Protein content of whole brain from vehicle-treated adult C57 mice (1 to 263 of 6060)

These adult C57 mice were the control group of a study on benzene-induced nervous system damage. They received peanut oil, the vehicle for benzene, by daily gavage six days a week for four weeks. Half of each brain, cut coronally through the hippocampus, was taken for protein analysis with isobaric TMT labelling.

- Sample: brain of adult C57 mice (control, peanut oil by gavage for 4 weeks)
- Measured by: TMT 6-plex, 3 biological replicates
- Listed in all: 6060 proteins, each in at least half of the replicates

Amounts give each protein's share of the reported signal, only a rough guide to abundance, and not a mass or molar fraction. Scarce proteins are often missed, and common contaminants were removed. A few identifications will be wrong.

gene	amount (ppm)
Sptan1	5500
Dync1h1	5100
Sptbn1	4500
Actb	4300
Plec	4000
Map1a	3600
Map1b	3200
Map2	3000
Cltc	2900
Stxbp1	2800
Calm3/Calm2/Calm1	2600
Tubb2a	2600
Dnm1	2500
Ank2	2400
Macf1	2400
Atp1a2	2400
Myh10	2400
Tuba1a	2200
Atp5f1a	2200
Gapdh	2200
Hk1	2100
Pclo	2100
Cnp	2100
Myo5a	2000
Atp1a3	1900
Bsn	1900
Atp6v1a	1800
Ywhae	1800
Syne1	1700
Hspa4	1700
Pkm	1700
Atp2b1	1700
Hsp90ab1	1600
Hspa8	1500
Ckb	1500
Atp2a2	1500
Slc25a4	1500
Camk2b	1500
Eno1	1500
Myh9	1500
Nsf	1500
Fasn	1500
Tomm70	1400
Nefm	1400
Ap2a1	1400
Mbp	1400
Epb41l3	1400
Prkcg	1400
Cadps	1400
Ap2b1	1400
Immt	1400
Dst	1400
Dmxl2	1300
Gnao1	1300
Aco2	1300
Gnb1	1300
Pebp1	1300
Stip1	1300
Gpi	1300
Ndufs1	1300
Plcb1	1300
Pacsin1	1300
Atp2b2	1300
Pygb	1300
Itpr1	1300
Actn1	1200
Syt1	1200
Ncam1	1200
Gpd2	1200
Rab3a	1200
Crmp1	1200
Pgk1	1200
Dpysl2	1200
Tnr	1200
Dctn1	1200
Ywhaz	1200
Tln2	1100
Glud1	1100
Basp1	1100
Aldoa	1100
Nfasc	1100
Map6	1100
Atp1a1	1100
Uba1	1100
Sptb	1100
Pfkm	1100
Eea1	1100
Eef2	1100
Ppp3ca	1100
Hist2h2aa1/H2ac20	1100
Rock2	1100
Synj1	1100
Ryr2	1100
Cyfip2	1100
Got2	1100
Ppfia3	1100
Rtn4	1100
Lrp1	1000
Opa1	1000
Gap43	1000
Hnrnpu	1000
Ogdh	1000
Hspa9	1000
Nefh	1000
Gprin1	1000
Ppp2r1a	1000
Npepps	1000
Ina	1000
Myo18a	990
Rps27a/Uba52/Ubb/…	990
Cntn1	990
Eef1a2	990
Mdh2	980
Gdi1	980
Vcp	980
Syngap1	970
Eno2	960
Erc2	940
Hspa4l	930
Slc25a12	930
Tufm	920
Sucla2	920
Vim	910
Atp6v1c1	910
Aars1	910
Nefl	910
Ppia	910
Mdh1	910
Stx1b	910
Hsp90b1	900
Myh14	900
Glul	890
Nbea	890
Got1	890
Gria2	880
Hspa5	880
Plp1	880
Tpm3	870
Gfap	870
Map4	870
Rtn1	870
Ncl	870
Ckap5	870
Eprs1	860
Vcl	860
Atp5f1b	860
Atp2b4	860
Acly	850
Atp6v1b2	850
Pfkp	840
Atp8a1	840
Sh3gl2	840
Dnm1l	840
Hspa12a	840
Ncam2	840
Srcin1	830
Arf5	830
Septin7	820
Nckap1	820
Psd3	810
Palm	810
Oxct1	800
Tf	800
Atp6v1h	800
Ntm	800
Ctnna2	800
Idh3a	800
Cct8	800
Lmna	800
Hsp90aa1	800
Mapt	790
Matr3	790
Lrpprc	790
Cfl1	790
Vsnl1	790
Ap3b2	790
Hpca	790
Cs	790
Tpi1	780
Icam5	780
Rap1gds1	780
Cct2	780
Anxa6	770
Pc	770
Sbf1	770
Lmnb1	770
Epb41l1	770
Ddah1	770
Tln1	770
Usp5	770
Kif5c	770
Tpr	760
Gstm1	760
Sfpq	760
Oxr1	760
Syp	760
Gdi2	750
Ahcyl1	750
Pak1	750
Ank3	750
Aldh1l1	750
Atp6v0a1	750
Pi4ka	750
Epb41l2	740
Cltb	740
H1-3	730
Idh1	730
Pdha1	730
Hspd1	730
Syn1	730
Clip1	720
Clasp2	720
Dnm3	720
Tmsb4x	720
Cacna2d1	720
Cand1	710
Ywhab	710
Syn2	710
Sirt2	710
Wdr1	710
Dbn1	710
Nars1	710
Kif21a	700
Kif1a	700
Hsph1	700
Rtn3	700
Plxna4	690
H2bc4/H2bc18/H2bc9/…	690
Tubb3	690
Anxa5	690
Ap2m1	680
Stmn1	680
Gda	680
Kpnb1	680
Cttn	680
Hba	680
Add1	670
Canx	670
Ncdn	670
Srgap3	670
Fh	670
Usp9x	670
Ap2a2	660
Ubr4	660
Camk2a	660
Cit	660
Aldh2	660
Slc8a2	650
Actr3	650
Flot1	650
Ptk2b	650
Pitpna	650
Hyou1	650
Usp14	650
Arhgdia	650
Dlg2	650
Clip2	640
Pdia3	640
Alcam	640
Scrn1	640
H3c2/H3c1	640
Dpp6	640
Trio	640

Large cytoskeletal proteins such as non-erythrocytic spectrins, dynein heavy chain, plectin and the microtubule-associated proteins MAP1A, MAP1B and MAP2 lead the list, alongside presynaptic machinery (Munc18-1, dynamin-1, piccolo, bassoon) and the neuronal Na+/K+-ATPase alpha-3 subunit. Myelin proteins such as CNPase and myelin basic protein reflect the white matter in whole-brain tissue. Values are each protein's share of total measured intensity, not absolute amounts.